# FDX1 Ferredoxin 1, Chlorocebus sabaeus

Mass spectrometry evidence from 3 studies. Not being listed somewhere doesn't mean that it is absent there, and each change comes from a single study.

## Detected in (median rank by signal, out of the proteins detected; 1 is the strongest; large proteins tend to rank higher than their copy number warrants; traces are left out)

- COS-7 cells | no. 3100 of 7900 (1 study)
- Vero E6 cells | no. 2700 of 5100 (2 studies, 1900 to 3500)
- Vero E6 cells (Chlorocebus sabaeus with Severe acute respiratory syndrome coronavirus 2) | no. 3200 of 5200 (2 studies, 2900 to 3500)